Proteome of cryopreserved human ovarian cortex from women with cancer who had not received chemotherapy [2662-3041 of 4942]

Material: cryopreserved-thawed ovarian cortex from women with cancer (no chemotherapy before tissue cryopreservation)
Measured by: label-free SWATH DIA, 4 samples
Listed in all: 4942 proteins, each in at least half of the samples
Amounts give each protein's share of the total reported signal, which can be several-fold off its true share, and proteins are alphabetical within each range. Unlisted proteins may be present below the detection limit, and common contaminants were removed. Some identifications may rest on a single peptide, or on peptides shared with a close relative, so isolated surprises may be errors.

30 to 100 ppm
ACOT7
ADK
ADSL
AGL
AHSG
ALG8
AP3M1
APOB
ASL
ATRX
BACC1
BAX
BCAS3
BOP1
BRAT1
BSCL2
C19orf53
C8orf33
CADM4
CDK11B
CDK4
CDKN2AIP
CFDP1
CHCHD6
CHMP1A
CHP1
CNOT1
COQ5
COQ9
COX10
CPPED1
CPVL
CSRP2
CSTF1
CTNNA2
CTSA
CUL4A
DCTD
DDX51
DDX54
DHX8
DLG1
DNAAF10
DPM3
DTNB
DYRK1A
EBP
ECHDC1
EIF1AX
EMG1
ENAH
ERO1A
EXOC2
EXOC3
EXOC4
FASN
FBLIM1
FECH
FILIP1L
FLII
FLYWCH2
GABPA
GBA1
GCA
GNG10
GPC4
GPKOW
GSPT2
GUK1
HACD2
HAGH
HMG20A
HSPA2
IGF2BP2
IKBKG
ISY1
ITGA6
KIAA1191
LHPP
LLPH
LRRC57
LRRFIP1
LSG1
MARCHF5
MBNL2
MPC2
MRPL46
NECTIN2
NEK7
NFKB1
NHLRC2
NOC2L
NOTCH2
NPLOC4
NUDCD2
NUDT16L1
NUP214
OSBPL8
PALM2AKAP2
PAPSS2
PCYT1A
PCYT2
PDLIM1
PFAS
PIGS
PLOD2
PMVK
PNKP
POLDIP3
POLR2G
PPAT
PPP2R2D
PTGES2
PTPRS
PYCR3
PYM1
RAB12
RAD23A
RBM26
RBM42
RECK
RFC2
RIC8A
RPAP3
RPS6KA3
SAP30L
SCYL1
SDF4
SEC11A
SF3B5
SH3PXD2B
SKIC3
SMIM20
SNX27
SPAG9
SPART
SPECC1
SRP68
SRP72
STK24
STRN3
SUPT6H
TAF15
THOP1
TIPRL
TKFC
TMA16
TMCO1
TMEM33
TMX3
TOR4A
TRIM21
TRIM23
TRIM56
TRMT10C
TUSC3
UBE2R2
UBE4A
UBXN7
UCHL5
UROD
USP15
VPS4A
VPS51
ZBTB4
ZC2HC1A

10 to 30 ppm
AARS2
ACAD8
ACADS
ACSS1
ADSS2
AFAP1L2
AFDN
AHCTF1
AKAP1
AMDHD2
APOM
APP
ARHGAP17
ARHGEF1
ARID1B
ARMCX1
ARPC1B
ARRB1
ASF1A
ATL1
ATP11C
ATP5MF
ATP6V1G1
AUH
BAIAP2
BCL2L13
BRD8
C11orf98
C1orf198
CAMK1
CASK
CCDC127
CCDC22
CCDC50
CDC40
CHMP6
CHTOP
CIAPIN1
CLNS1A
COQ3
COX19
CRTAP
CRYZL1
CUL1
CUL2
CUL3
CYRIB
DCAF1
DDX21
DDX60
DIDO1
DIP2B
DNAJA3
DNAJC13
DOCK7
DPAGT1
EBNA1BP2
EIF2A
EIF2AK4
EIF2D
EIPR1
EPDR1
ERBIN
EXOC8
EXOSC6
EZR
FAM114A2
FAM120B
FAM3C
FAM91A1
FBXO22
FBXW8
FNDC3A
FOXO1
GCHFR
GGCT
GGCX
GLRX3
GTPBP1
GTPBP4
HEATR1
HERC4
HSD17B8
ICAM4
IDE
IFIT3
IFITM3
IGF1R
INTS2
IQSEC1
ITCH
ITGB5
ITGB7
ITPR3
JUND
KAT7
L3HYPDH
LCP1
LDHAL6A
LETM1
LIMD1
LRRC40
LRRFIP2
MAP2K2
MAP2K6
MCM6
MED4
MFAP1
MPI
MPZL1
MTMR1
MYBBP1A
NBEAL1
NDRG3
NDUFB6
NDUFB7
NDUFS5
NELFB
NEU1
NFRKB
NLN
NOP9
NPC1
NUDT2
NUP188
OSBPL9
OSTF1
P3H1
PAIP1
PARP4
PDE12
PDE6D
PDHX
PDK1
PGAM5
PHF2
PI4KA
PIH1D1
PKN2
PLD1
PLEKHO2
PLGRKT
PLPP3
PMPCA
PNISR
POGZ
POLR2D
POLR2F
PPP6C
PRC1
PRKAA1
PRPSAP1
PSMD10
PTPN1
PTPRG
PTRH2
PWP2
QTRT1
RAB3D
RAB4A
RAB5A
RAB9A
RARRES2
RBFOX2
RCOR3
RNASET2
RSBN1
RSF1
SCAMP4
SDAD1
SEPTIN6
SETD7
SIRT3
SLC41A3
SMCHD1
SPATS2L
SPRYD4
SQSTM1
STAM2
STAT2
STK3
SUDS3
SUGP2
SUMF1
TBC1D15
TBCD
TBL2
TJP2
TMEM201
TMOD1
TMTC3
TRAPPC1
TRNT1
TSSC4
TUBGCP2
TUBGCP3
TXLNA
TXNL4A
UBE2H
UFD1
UHRF2
USP48
UTP20
VAMP2
VPS11
VPS16
VPS25
VPS28
VPS45
VPS53
WIPI2
WTAP
XPO4
ZFP91